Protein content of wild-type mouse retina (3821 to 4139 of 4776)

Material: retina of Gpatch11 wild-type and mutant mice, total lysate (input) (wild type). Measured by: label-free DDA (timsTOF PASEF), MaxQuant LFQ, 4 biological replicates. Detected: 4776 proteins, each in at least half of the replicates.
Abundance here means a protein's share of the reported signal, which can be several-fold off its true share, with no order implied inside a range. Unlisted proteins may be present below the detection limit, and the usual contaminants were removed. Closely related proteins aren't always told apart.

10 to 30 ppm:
2410004B18Rik (UPF0690 protein C1orf52 homolog); Acsf2 (Medium-chain acyl-CoA ligase ACSF2, mitochondrial); Actr5 (Actin-related protein 5); Aff4 (AF4/FMR2 family member 4); Anapc2 (Anaphase-promoting complex subunit 2); Ankrd17 (Ankyrin repeat domain-containing protein 17); Ankrd33b (Ankyrin repeat domain-containing protein 33B); Anpep (Aminopeptidase N); Anxa11 (Annexin A11); Apba1 (Amyloid-beta A4 precursor protein-binding family A member 1); Apob (Apolipoprotein B-100); Arhgap24 (Rho GTPase-activating protein 24); Arhgap5 (Rho GTPase-activating protein 5); Arhgef11 (Rho guanine nucleotide exchange factor 11); Arhgef17 (Rho guanine nucleotide exchange factor 17); Arl5a/Arl5b/Arl5c (ADP-ribosylation factor-like protein 5A); Arpc1b (Actin-related protein 2/3 complex subunit 1B); Asf1a (Histone chaperone ASF1A); Aup1 (Lipid droplet-regulating VLDL assembly factor AUP1); B9d2 (B9 domain-containing protein 2).
Bag4 (BAG family molecular chaperone regulator 4); Banf1 (Barrier-to-autointegration factor); Bccip (BRCA2 and CDKN1A-interacting protein); Bcl2l1 (Bcl-2-like protein 1); Bcs1l (Mitochondrial chaperone BCS1); Borcs5 (BLOC-1-related complex subunit 5); Brd7 (Bromodomain-containing protein 7); Cacng2 (Voltage-dependent calcium channel gamma-2 subunit); Cald1 (Caldesmon 1); Camk1 (Calcium/calmodulin-dependent protein kinase type 1); Cav2 (Caveolin-2); Cavin1 (Caveolae-associated protein 1); Ccdc127 (Coiled-coil domain-containing protein 127); Ccdc22 (Coiled-coil domain-containing protein 22); Ccdc88a (Girdin); Ccdc93 (Coiled-coil domain-containing protein 93); Cdc42bpa (Serine/threonine-protein kinase MRCK alpha); Cdk14 (Cyclin-dependent kinase 14); Cdr2 (Cerebellar degeneration-related protein 2); Cep120 (Centrosomal protein of 120 kDa).
Chid1 (Chitinase domain-containing protein 1); Chmp2b (Charged multivesicular body protein 2b); Ciao1 (Probable cytosolic iron-sulfur protein assembly protein CIAO1); Clcc1 (Chloride channel CLIC-like protein 1); Cnot10 (CCR4-NOT transcription complex subunit 10); Cnot2 (CCR4-NOT transcription complex subunit 2); Cnpy4 (Protein canopy homolog 4); Cog2 (Conserved oligomeric Golgi complex subunit 2); Cog3 (Conserved oligomeric Golgi complex subunit 3); Coil (Coilin); Commd1 (COMM domain-containing protein 1); Commd3 (COMM domain-containing protein 3); Cox20 (Cytochrome c oxidase assembly protein COX20, mitochondrial); Cpeb3/Cpeb2 (Cytoplasmic polyadenylation element-binding protein 3); Cpq (Carboxypeptidase Q); Crppa (D-ribitol-5-phosphate cytidylyltransferase); Cryzl2 (Quinone oxidoreductase-like protein 2); Cyb5d2 (Neuferricin); Cybc1 (Cytochrome b-245 chaperone 1); Cyp46a1 (Cholesterol 24-hydroxylase).
Cyp51a1 (Lanosterol 14-alpha demethylase); Daam1 (Disheveled-associated activator of morphogenesis 1); Daxx (Death domain-associated protein 6); Dbt (Lipoamide acyltransferase component of branched-chain alpha-keto acid dehydrogenase complex, mitochondrial); Dcaf1 (DDB1- and CUL4-associated factor 1); Dcun1d2 (DCN1-like protein 2); Ddx41 (Probable ATP-dependent RNA helicase DDX41); Dennd1a (DENN domain-containing protein 1A); Dimt1 (Dimethyladenosine transferase); Dmtn (Dematin); Dnal1 (Dynein axonemal light chain 1); Dock9 (Dedicator of cytokinesis protein 9); Dolk (Dolichol kinase); Dpp8 (Dipeptidyl peptidase 8); Dym (Dymeclin); Efl1 (Elongation factor-like GTPase 1); Egfr (Epidermal growth factor receptor); Eif4e2 (Eukaryotic translation initiation factor 4E type 2); Elapor2 (Endosome/lysosome-associated apoptosis and autophagy regulator family member 2); Elp6 (Elongator complex protein 6).
Enpp5 (Ectonucleotide pyrophosphatase/phosphodiesterase family member 5); Ergic2 (Endoplasmic reticulum-Golgi intermediate compartment protein 2); Esyt1 (Extended synaptotagmin-1); Exoc3 (Exocyst complex component 3); Exoc7 (Exocyst complex component 7); Exosc1 (Exosome complex component CSL4); Fads2 (Acyl-CoA 6-desaturase); Fam151b (Protein FAM151B); Fam98c (Family with sequence similarity 98, member C); Farp2 (FERM, ARHGEF and pleckstrin domain-containing protein 2); Fbxl20 (F-box/LRR-repeat protein 20); Fbxo6 (F-box only protein 6); Flad1 (FAD synthase); Flii (Protein flightless-1 homolog); Flywch2 (FLYWCH family member 2); Foxk1 (Forkhead box protein K1); Fry (Protein furry homolog); Gab1 (GRB2-associated-binding protein 1); Gabra3 (Gamma-aminobutyric acid receptor subunit alpha-3); Galnt1/Galnt13 (Polypeptide N-acetylgalactosaminyltransferase 1).
Galnt2 (Polypeptide N-acetylgalactosaminyltransferase 2); Gamt (Guanidinoacetate N-methyltransferase); Gcc2 (GRIP and coiled-coil domain-containing protein 2); Gfer (FAD-linked sulfhydryl oxidase ALR); Gfra1 (GDNF family receptor alpha-1); Gkap1 (G kinase-anchoring protein 1); Gle1 (mRNA export factor GLE1); Glrb (Glycine receptor subunit beta); Gm5124 (Uncharacterized protein); Gmeb1 (Glucocorticoid modulatory element-binding protein 1); Gnl2 (Nucleolar GTP-binding protein 2); Golga4 (Golgin subfamily A member 4); Gpatch8 (G patch domain-containing protein 8); Gpcpd1 (Glycerophosphocholine phosphodiesterase GPCPD1); Grtp1 (Growth hormone-regulated TBC protein 1); Hars2 (Histidine--tRNA ligase, mitochondrial); Hdac11 (Histone deacetylase 11); Hddc2 (5'-deoxynucleotidase HDDC2); Heatr3 (HEAT repeat-containing protein 3); Hirip3 (HIRA-interacting protein 3).
Hspb6 (Heat shock protein beta-6); Igf2bp1 (Insulin-like growth factor 2 mRNA-binding protein 1); IGHG3 (IgG3); Igk (Ig kappa chain C region); Inpp5k (Inositol polyphosphate 5-phosphatase K); Insr (Insulin receptor); Ints10 (Integrator complex subunit 10); Ints4 (Integrator complex subunit 4); Ipo11 (Importin-11); Ipo13 (Importin-13); Ipo4 (Importin-4); Iqgap2 (Ras GTPase-activating-like protein IQGAP2); Irf2bpl (Probable E3 ubiquitin-protein ligase IRF2BPL); Iscu (Iron-sulfur cluster assembly enzyme ISCU); Itgb5 (Integrin beta-5); Itm2c (Integral membrane protein 2C); Itsn2 (Intersectin-2); Jam2 (Junctional adhesion molecule B); Jmjd7 (Bifunctional peptidase and (3S)-lysyl hydroxylase Jmjd7); Kbtbd4 (Kelch repeat and BTB domain-containing protein 4).
Kcna2/Kcna1/Kcna3 (Potassium voltage-gated channel subfamily A member 2); Kcnip4 (Kv channel-interacting protein 4); Kcnj14 (ATP-sensitive inward rectifier potassium channel 14); Kdm2a (Lysine-specific demethylase 2A); Kidins220 (Kinase D-interacting substrate of 220 kDa); Kmt5c (Histone-lysine N-methyltransferase KMT5C); Krr1 (KRR1 small subunit processome component homolog); L2hgdh (L-2-hydroxyglutarate dehydrogenase, mitochondrial); Limch1 (LIM and calponin homology domains-containing protein 1); Lmf2 (Lipase maturation factor 2); Lpcat3 (Lysophospholipid acyltransferase 5); Lrrfip2 (Leucine-rich repeat flightless-interacting protein 2); Maged1 (Melanoma-associated antigen D1); Magi1 (Membrane-associated guanylate kinase, WW and PDZ domain-containing protein 1); Mapk9 (Mitogen-activated protein kinase 9); Mavs (Mitochondrial antiviral-signaling protein); Mcam (Cell surface glycoprotein MUC18); Mcf2l (Guanine nucleotide exchange factor DBS); Mepce (7SK snRNA methylphosphate capping enzyme); Micu1 (Calcium uptake protein 1, mitochondrial).
Mix23 (Protein MIX23); Mllt6 (MLLT6); Mms19 (MMS19 nucleotide excision repair protein homolog); Mphosph6 (M-phase phosphoprotein 6); Mrgbp (MRG/MORF4L-binding protein); Mrpl11 (Large ribosomal subunit protein uL11m); Mrpl12 (Large ribosomal subunit protein bL12m); Mrpl18 (Large ribosomal subunit protein uL18m); Mrpl20 (Large ribosomal subunit protein bL20m); Mrpl22 (Large ribosomal subunit protein uL22m); Mrpl28 (Large ribosomal subunit protein bL28m); Mrpl4 (Large ribosomal subunit protein uL4m); Mrps23 (Small ribosomal subunit protein mS23); Mrps34 (Small ribosomal subunit protein mS34); Mrps5 (Small ribosomal subunit protein uS5m); Msh3 (DNA mismatch repair protein); Msmo1 (Methylsterol monooxygenase 1); Mturn (Maturin); Mvb12b (Multivesicular body subunit 12B); Naa30 (N-alpha-acetyltransferase 30).
Ncoa2 (Nuclear receptor coactivator 2); Nfatc2ip (NFATC2-interacting protein); Nherf2 (Na(+)/H(+) exchange regulatory cofactor NHE-RF2); Nova1 (RNA-binding protein Nova-1); Nub1 (NEDD8 ultimate buster 1); Nudt7 (Peroxisomal coenzyme A diphosphatase NUDT7); Nufip2 (FMR1-interacting protein NUFIP2); Nup50 (Nuclear pore complex protein Nup50); Nvl (Nuclear valosin-containing protein-like); Olfm1 (Noelin); Otud7b (OTU domain-containing protein 7B); P4ha1 (Prolyl 4-hydroxylase subunit alpha-1); Pacs2 (Phosphofurin acidic cluster sorting protein 2); Pacsin3 (Protein kinase C and casein kinase II substrate protein 3); Pals1 (Protein PALS1); Pbx3 (Pre-B-cell leukemia transcription factor 3); Pcm1 (Pericentriolar material 1 protein); Pde8b (High affinity cAMP-specific and IBMX-insensitive 3,5-cyclic phosphodiesterase 8B); Pdlim4 (PDZ and LIM domain protein 4); Pdzd11 (PDZ domain-containing protein 11).
Pex11b (Peroxisomal membrane protein 11B); Pex5 (Peroxisomal targeting signal 1 receptor); Phf20l1 (PHD finger protein 20-like protein 1); Pigu (GPI-anchor transamidase component PIGU); Pik3c3 (Phosphatidylinositol 3-kinase catalytic subunit type 3); Pik3ca (Phosphatidylinositol 4,5-bisphosphate 3-kinase catalytic subunit alpha isoform); Plbd2 (Putative phospholipase B-like 2); Plekha7 (Pleckstrin homology domain containing, family A member 7); Plppr3 (Phospholipid phosphatase-related protein type 3); Pnma8b (PNMA family member 8B); Polr1c (DNA-directed RNA polymerases I and III subunit RPAC1); Polr3f (DNA-directed RNA polymerase III subunit RPC6); Ppil2 (RING-type E3 ubiquitin-protein ligase PPIL2); Ppil3 (Peptidyl-prolyl cis-trans isomerase-like 3); Ppm1f (Protein phosphatase 1F); Ppm1l (Protein phosphatase 1L); Ppwd1 (Peptidylprolyl isomerase domain and WD repeat-containing protein 1); Prpf39 (Pre-mRNA-processing factor 39); Psmd10 (26S proteasome non-ATPase regulatory subunit 10); Pter (N-acetyltaurine hydrolase).
Ptprg (Receptor-type tyrosine-protein phosphatase gamma); Pum2 (Pumilio homolog 2); Q91WE4 (UPF0729 protein C18orf32 homolog); Q922M7 (Ashwin); Rab13 (Ras-related protein Rab-13); Rab30 (Ras-related protein Rab-30); Rab33b (Ras-related protein Rab-33B); Rabl2 (Rab-like protein 2A); Ranbp9 (Ran-binding protein 9); Rap1gap2 (Rap1 GTPase-activating protein 2); Rd3 (Protein RD3); Rdh13 (Retinol dehydrogenase 13); Retreg3 (Reticulophagy regulator 3); Rexo2 (Oligoribonuclease, mitochondrial); Rexo4 (RNA exonuclease 4); Ric8a (Chaperone Ric-8A); Rmnd5a (E3 ubiquitin-protein ligase RMND5A); Rnf121 (E3 ubiquitin ligase Rnf121); Rngtt (mRNA-capping enzyme); Rp1 (Oxygen-regulated protein 1).
Rpa3 (Replication protein A 14 kDa subunit); Rpf2 (Ribosome production factor 2 homolog); Rpp40 (Ribonuclease P protein subunit p40); Rps19bp1 (Active regulator of SIRT1); Rsbn1 (Lysine-specific demethylase 9); Rsu1 (Ras suppressor protein 1); Sat2 (Thialysine N-epsilon-acetyltransferase); Scyl2 (SCY1-like protein 2); Sec14l1 (SEC14-like protein 1); Sephs2 (Selenide, water dikinase 2); Setd1a (Histone-lysine N-methyltransferase SETD1A); Sfr1 (Swi5-dependent recombination DNA repair protein 1 homolog); Sfxn4 (Sideroflexin-4); Shank2 (SH3 and multiple ankyrin repeat domains protein 2); Shmt1 (Serine hydroxymethyltransferase, cytosolic); Sik3 (Serine/threonine-protein kinase SIK3); Slc22a17 (Solute carrier family 22 member 17); Slc25a16 (Solute carrier family 25 member 16); Slc25a44 (Solute carrier family 25 member 44); Slc2a13 (Proton myo-inositol cotransporter).
Slc41a3 (Solute carrier family 41 member 3); Slc44a2 (Choline transporter-like protein 2); Slc4a1ap (Solute carrier family 4 (anion exchanger), member 1, adaptor protein); Slc4a5 (Electrogenic sodium bicarbonate cotransporter 4); Slc9a6 (Sodium/hydrogen exchanger 6); Slirp (SRA stem-loop-interacting RNA-binding protein, mitochondrial); Smarcal1 (SWI/SNF-related matrix-associated actin-dependent regulator of chromatin subfamily A-like protein 1); Smpd1 (Sphingomyelin phosphodiesterase); Sp2 (Transcription factor Sp2); Spin1 (Spindlin-1); Spon1 (Spondin-1); Sqstm1 (Sequestosome-1); Stau1 (Double-stranded RNA-binding protein Staufen homolog 1); Stx4 (Syntaxin-4); Stx5 (Syntaxin-5); Stx8 (Syntaxin-8); Suclg2 (Succinate--CoA ligase [GDP-forming] subunit beta, mitochondrial); Suds3 (Sin3 histone deacetylase corepressor complex component SDS3); Sult4a1 (Sulfotransferase 4A1); Sv2c (Synaptic vesicle glycoprotein 2C).
Sypl1 (Synaptophysin-like protein 1); Szrd1 (SUZ RNA-binding domain-containing); Tango2 (Transport and Golgi organization 2 homolog); Taok1 (Serine/threonine-protein kinase TAO1); Tbrg4 (FAST kinase domain-containing protein 4); Tex10 (Testis-expressed protein 10); Timm10 (Mitochondrial import inner membrane translocase subunit Tim10); Tlk2 (Serine/threonine-protein kinase tousled-like 2); Tmed1 (Transmembrane emp24 domain-containing protein 1); Tmem260 (Protein O-mannosyl-transferase TMEM260); Tnrc6b (Trinucleotide repeat-containing gene 6B protein); Trappc13 (Trafficking protein particle complex subunit 13); Trim23 (E3 ubiquitin-protein ligase TRIM23); Trim33 (E3 ubiquitin-protein ligase TRIM33); Trio (Triple functional domain protein); Tspyl4 (Testis-specific Y-encoded-like protein 4); Ubr1 (E3 ubiquitin-protein ligase UBR1); Ubr2 (E3 ubiquitin-protein ligase UBR2); Ubr3 (E3 ubiquitin-protein ligase UBR3); Ulk3 (Serine/threonine-protein kinase ULK3).
Vax2/Vax1 (Ventral anterior homeobox 2); Vps33b (Vacuolar protein sorting-associated protein 33B); Vps37b (Vacuolar protein sorting-associated protein 37B); Vps72 (Vacuolar protein sorting-associated protein 72 homolog); Vwa8 (von Willebrand factor A domain-containing protein 8); Washc5 (WASH complex subunit 5); Wdr12 (Ribosome biogenesis protein WDR12); Wdr26 (WD repeat-containing protein 26); Wiz (Protein Wiz); Xpc (DNA repair protein complementing XP-C cells homolog); Xxylt1 (Xyloside xylosyltransferase 1); Yipf3 (Protein YIPF3); Zc2hc1a (Zinc finger C2HC domain-containing protein 1A); Zfand2b (AN1-type zinc finger protein 2B); Zfr2 (Zinc finger RNA binding protein 2); Znf24 (Zinc finger protein 24); Znf346 (Zinc finger protein 346); Znf800 (Zinc finger protein 800); Znf830 (Zinc finger protein 830).